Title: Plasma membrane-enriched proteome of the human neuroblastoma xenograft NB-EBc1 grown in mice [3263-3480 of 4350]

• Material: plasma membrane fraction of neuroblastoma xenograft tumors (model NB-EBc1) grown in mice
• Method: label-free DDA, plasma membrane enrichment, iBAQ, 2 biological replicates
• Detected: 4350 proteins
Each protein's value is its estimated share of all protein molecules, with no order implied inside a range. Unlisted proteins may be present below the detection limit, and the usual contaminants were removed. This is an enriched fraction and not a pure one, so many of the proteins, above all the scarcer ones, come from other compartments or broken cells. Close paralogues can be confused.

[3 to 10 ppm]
• ATP-binding cassette sub-family D member 1 (ABCD1)
• ATP-binding cassette sub-family F member 3 (ABCF3)
• Palmitoyl-protein thioesterase ABHD10, mitochondrial (ABHD10)
• Acetyl-CoA acetyltransferase, mitochondrial (ACAT1)
• Beta-actin-like protein 2 (ACTBL2)
• Actin-related protein 10 (ACTR10)
• Pituitary adenylate cyclase-activating polypeptide type I receptor (ADCYAP1R1)
• Adipose-secreted signaling protein (ADISSP)
• Androgen-induced gene 1 protein (AIG1)
• Aldehyde dehydrogenase X, mitochondrial (ALDH1B1)
• UDP-N-acetylglucosamine transferase subunit ALG13 (ALG13)
• Anaphase-promoting complex subunit 7 (ANAPC7)
• Ankyrin repeat and MYND domain-containing protein 2 (ANKMY2)
• Serine/threonine-protein phosphatase 6 regulatory ankyrin repeat subunit A (ANKRD28)
• Ankyrin repeat and SAM domain-containing protein 1A (ANKS1A)
• Putative Polycomb group protein ASXL3 (ASXL3)
• Phospholipid-transporting ATPase ID (ATP8B2)
• UDP-GalNAc:beta-1,3-N-acetylgalactosaminyltransferase 1 (B3GALNT1)
• Tyrosine-protein kinase BAZ1B (BAZ1B)
• Beclin-1 (BECN1)
• Biglycan (BGN)
• Protein bicaudal D homolog 1 (BICD1)
• Calcium-binding protein 39 (CAB39)
• Calcitonin gene-related peptide type 1 receptor (CALCRL)
• Macrophage-capping protein (CAPG)
• Calpain-7 (CAPN7)
• Cysteine--tRNA ligase, cytoplasmic (CARS1)
• Caspase-3 (CASP3)
• Cell division cycle protein 23 homolog (CDC23)
• Cyclin-dependent kinase inhibitor 2A (CDKN2A)
• Ceramide synthase 4 (CERS4)
• Rab proteins geranylgeranyltransferase component A 2 (CHML)
• Cytoskeleton-associated protein 2 (CKAP2)
• Conserved oligomeric Golgi complex subunit 2 (COG2)
• Collagen alpha-1(I) chain (COL1A1)
• Cytochrome c oxidase assembly protein COX11, mitochondrial (COX11)
• EF-hand calcium-binding domain-containing protein 4B (CRACR2A)
• Crooked neck-like protein 1 (CRNKL1)
• Alpha-catulin (CTNNAL1)
• Beta-catenin-like protein 1 (CTNNBL1)
• Cytochrome P450 2U1 (CYP2U1)
• 2,4-dienoyl-CoA reductase [(3E)-enoyl-CoA-producing], mitochondrial (DECR1)
• Diacylglycerol kinase epsilon (DGKE)
• Dehydrogenase/reductase SDR family member 13 (DHRS13)
• H/ACA ribonucleoprotein complex subunit DKC1 (DKC1)
• Dihydrolipoyllysine-residue acetyltransferase component of pyruvate dehydrogenase complex, mitochondrial (DLAT)
• Disks large-associated protein 1 (DLGAP1)
• Dystrophin (DMD)
• DnaJ homolog subfamily B member 12 (DNAJB12)
• DnaJ homolog subfamily B member 4 (DNAJB4)
• DnaJ homolog subfamily C member 16 (DNAJC16)
• Deoxyribonuclease-1-like 1 (DNASE1L1)
• Desmoplakin (DSP)
• Enhancer of mRNA-decapping protein 3 (EDC3)
• ER degradation-enhancing alpha-mannosidase-like protein 3 (EDEM3)
• Translation initiation factor eIF2B subunit beta (EIF2B2)
• Eukaryotic translation initiation factor 5B (EIF5B)
• ELAV-like protein 3 (ELAVL3)
• Ephrin type-A receptor 7 (EPHA7)
• Endoplasmic reticulum-Golgi intermediate compartment protein 2 (ERGIC2)
• ERO1-like protein beta (ERO1B)
• Exosome complex component RRP41 (EXOSC4)
• Exostosin-2 (EXT2)
• Protein FAM98A (FAM98A)
• Peptidyl-prolyl cis-trans isomerase FKBP5 (FKBP5)
• Protein farnesyltransferase/geranylgeranyltransferase type-1 subunit alpha (FNTA)
• Follistatin-related protein 1 (FSTL1)
• Frizzled-3 (FZD3)
• Polypeptide N-acetylgalactosaminyltransferase 1 (GALNT1)
• Ganglioside-induced differentiation-associated protein 2 (GDAP2)
• Guided entry of tail-anchored proteins factor 1 (GET1)
• ADP-ribosylation factor-binding protein GGA3 (GGA3)
• Gamma-glutamyl hydrolase (GGH)
• Guanine nucleotide-binding protein G(I)/G(S)/G(T) subunit beta-3 (GNB3)
• Golgi-associated PDZ and coiled-coil motif-containing protein (GOPC)
• Aspartate aminotransferase, mitochondrial (GOT2)
• Protein GPR108 (GPR108)
• Metabotropic glycine receptor (GPR158)
• G protein-regulated inducer of neurite outgrowth 3 (GPRIN3)
• Glutathione S-transferase Mu 3 (GSTM3)
• General transcription factor 3C polypeptide 4 (GTF3C4)
• HAUS augmin-like complex subunit 6 (HAUS6)
• HCLS1-associated protein X-1 (HAX1)
• Beta-hexosaminidase subunit beta (HEXB)
• Protein HID1 (HID1)
• 3-hydroxy-3-methylglutaryl-coenzyme A reductase (HMGCR)
• Heparan-sulfate 6-O-sulfotransferase 1 (HS6ST1)
• Interferon-induced protein with tetratricopeptide repeats 5 (IFIT5)
• Insulin-like growth factor 2 mRNA-binding protein 2 (IGF2BP2)
• Protein turtle homolog A (IGSF9)
• Interleukin-17 receptor D (IL17RD)
• Inositol polyphosphate 5-phosphatase K (INPP5K)
• Importin-11 (IPO11)
• Ras GTPase-activating-like protein IQGAP3 (IQGAP3)
• Kinesin-like protein KIF15 (KIF15)
• Chromosome-associated kinesin KIF4A (KIF4A)
• Layilin (LAYN)
• LETM1 domain-containing protein 1 (LETMD1)
• Lethal(2) giant larvae protein homolog 1 (LLGL1)
• Low-density lipoprotein receptor-related protein 8 (LRP8)
• Leucine-rich repeat flightless-interacting protein 1 (LRRFIP1)
• Putative RNA-binding protein Luc7-like 1 (LUC7L)
• Protein mab-21-like 2 (MAB21L2)
• m-AAA protease-interacting protein 1, mitochondrial (MAIP1)
• Mediator of RNA polymerase II transcription subunit 29 (MED29)
• Melanotransferrin (MELTF)
• tRNA N(3)-cytidine methyltransferase METTL2B (METTL2B/METTL2A)
• Mitochondrial dynamics protein MIEF1 (MIEF1)
• Protein MON2 homolog (MON2)
• Large ribosomal subunit protein uL22m (MRPL22)
• Large ribosomal subunit protein uL24m (MRPL24)
• Large ribosomal subunit protein mL38 (MRPL38)
• Large ribosomal subunit protein mL48 (MRPL48)
• Metastasis-associated protein MTA1 (MTA1)
• Phosphatidylinositol-3-phosphate phosphatase MTMR1 (MTMR1)
• Myosin-1 (MYH1)
• Unconventional myosin-XIX (MYO19)
• N-alpha-acetyltransferase 15, NatA auxiliary subunit (NAA15)
• Neurocalcin-delta (NCALD)
• NADH dehydrogenase [ubiquinone] 1 alpha subcomplex assembly factor 2 (NDUFAF2)
• Adaptin ear-binding coat-associated protein 2 (NECAP2)
• Protein NEDD1 (NEDD1)
• E3 ubiquitin-protein ligase NEDD4 (NEDD4)
• Neurofibromin (NF1)
• Neurofascin (NFASC)
• Neuroligin-3 (NLGN3)
• Carboxyl-terminal PDZ ligand of neuronal nitric oxide synthase protein (NOS1AP)
• Nucleoporin NUP188 (NUP188)
• Poly(A) polymerase alpha (PAPOLA)
• Lymphokine-activated killer T-cell-originated protein kinase (PBK)
• Protocadherin-17 (PCDH17)
• Protocadherin beta-2 (PCDHB2)
• PCI domain-containing protein 2 (PCID2)
• 3-phosphoinositide-dependent protein kinase 1 (PDPK1/PDPK2P)
• Peroxisomal ATPase PEX1 (PEX1)
• CDP-diacylglycerol--glycerol-3-phosphate 3-phosphatidyltransferase, mitochondrial (PGS1)
• PRKCA-binding protein (PICK1)
• PIH1 domain-containing protein 1 (PIH1D1)
• Peptidyl-prolyl cis-trans isomerase NIMA-interacting 1 (PIN1)
• Plexin-A3 (PLXNA3)
• DNA polymerase nu (POLN)
• Protein phosphatase 1A (PPM1A)
• Protein phosphatase inhibitor 2 family member B (PPP1R2B/PPP1R2)
• 5'-AMP-activated protein kinase catalytic subunit alpha-2 (PRKAA2)
• Prostaglandin E synthase 2 (PTGES2)
• Receptor-type tyrosine-protein phosphatase eta (PTPRJ)
• Receptor-type tyrosine-protein phosphatase S (PTPRS)
• 2-phosphoxylose phosphatase 1 (PXYLP1)
• Sulfhydryl oxidase 1 (QSOX1)
• Ras-related protein Rab-27A (RAB27A)
• Ras-related protein Rab-31 (RAB31)
• Double-strand-break repair protein rad21 homolog (RAD21)
• Ral GTPase-activating protein subunit beta (RALGAPB)
• Ribonucleoprotein PTB-binding 1 (RAVER1)
• Transcription factor p65 (RELA)
• RalBP1-associated Eps domain-containing protein 1 (REPS1)
• Rho-related GTP-binding protein RhoJ (RHOJ)
• Rho-related GTP-binding protein RhoU (RHOU)
• Rho family-interacting cell polarization regulator 1 (RIPOR1)
• E3 ubiquitin-protein ligase BRE1A (RNF20)
• E3 ubiquitin-protein ligase RNFT2 (RNFT2)
• Roundabout homolog 1 (ROBO1)
• Ribulose-phosphate 3-epimerase (RPE)
• Regulation of nuclear pre-mRNA domain-containing protein 1B (RPRD1B)
• Reticulon-4 receptor-like 2 (RTN4RL2)
• Ribitol-5-phosphate xylosyltransferase 1 (RXYLT1)
• Protein SAAL1 (SAAL1)
• Scaffold attachment factor B1 (SAFB)
• U4/U6.U5 tri-snRNP-associated protein 1 (SART1)
• Beta-sarcoglycan (SGCB)
• SH3KBP1-binding protein 1 (SHKBP1)
• Serine hydroxymethyltransferase, mitochondrial (SHMT2)
• Leucine-rich repeat protein SHOC-2 (SHOC2)
• Nucleotide exchange factor SIL1 (SIL1)
• Brain mitochondrial carrier protein 1 (SLC25A14)
• Peroxisomal membrane protein PMP34 (SLC25A17)
• Probable proton-coupled zinc antiporter SLC30A4 (SLC30A4)
• Anion exchange protein 2 (SLC4A2)
• Sodium/hydrogen exchanger 7 (SLC9A7)
• SWI/SNF-related matrix-associated actin-dependent regulator of chromatin subfamily A member 4 (SMARCA4)
• SWI/SNF complex subunit SMARCC1 (SMARCC1)
• Structural maintenance of chromosomes protein 6 (SMC6)
• Small nuclear ribonucleoprotein-associated protein N (SNRPN/SNRPB)
• Sortilin-related receptor (SORL1)
• Spartin (SPART)
• SLIT-ROBO Rho GTPase-activating protein 1 (SRGAP1)
• Suppressor of tumorigenicity 7 protein (ST7)
• STE20/SPS1-related proline-alanine-rich protein kinase (STK39)
• Extracellular sulfatase Sulf-2 (SULF2)
• Formylglycine-generating enzyme (SUMF1)
• Transcription initiation factor TFIID subunit 10 (TAF10)
• Protein TANC2 (TANC2)
• TBC1 domain family member 23 (TBC1D23)
• Serine/threonine-protein kinase TBK1 (TBK1)
• Testis-expressed protein 2 (TEX2)
• tRNA (guanine(6)-N(2))-methyltransferase THUMP3 (THUMPD3)
• Transmembrane protein 163 (TMEM163)
• Transmembrane protein 178B (TMEM178B)
• Protein O-mannosyl-transferase TMTC4 (TMTC4)
• Transformer-2 protein homolog beta (TRA2B)
• Trafficking protein particle complex subunit 10 (TRAPPC10)
• Trafficking protein particle complex subunit 5 (TRAPPC5)
• tRNA (guanine(27)-N(2))-dimethyltransferase (TRMT1L)
• Tetratricopeptide repeat protein 17 (TTC17)
• TELO2-interacting protein 1 homolog (TTI1)
• E3 ubiquitin-protein ligase UBR4 (UBR4)
• Protein unc-13 homolog D (UNC13D)
• Ubiquitin carboxyl-terminal hydrolase 24 (USP24)
• Synaptic vesicle membrane protein VAT-1 homolog-like (VAT1L)
• Very low-density lipoprotein receptor (VLDLR)
• Vacuolar protein sorting-associated protein 41 homolog (VPS41)
• Serine/threonine-protein kinase VRK2 (VRK2)
• V-set and transmembrane domain-containing protein 2-like protein (VSTM2L)
• WD repeat-containing protein 3 (WDR3)
• WD repeat-containing protein 5 (WDR5)
• XK-related protein 5 (XKR5)
• Zinc finger C3HC-type protein 1 (ZC3HC1)
• Protein zwilch homolog (ZWILCH)